== Metabolites identified in dried oregano (Origanum vulgare) by LC-MS/MS ==

Dried oregano, a culinary herb of the mint family, was extracted with ethanol. The extract was profiled by reversed-phase LC-MS/MS in positive ion mode, and compounds were named by matching their fragment spectra to spectral libraries.

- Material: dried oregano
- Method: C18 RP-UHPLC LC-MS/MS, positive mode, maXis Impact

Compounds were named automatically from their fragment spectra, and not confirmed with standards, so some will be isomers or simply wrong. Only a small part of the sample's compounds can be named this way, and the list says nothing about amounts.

- 12-Hydroxyjasmonic acid
- Dihydrokaempferol
- Indole-3-carboxylic acid
- Loliolide
- Phenylalanine
- Sakuranetin
- Tryptophan
- Tyrosine

Two of the matches are flavonoids: dihydrokaempferol and the methylated flavanone sakuranetin. Loliolide, a carotenoid breakdown product common in leaves, was also matched, along with the jasmonate metabolite 12-hydroxyjasmonic acid.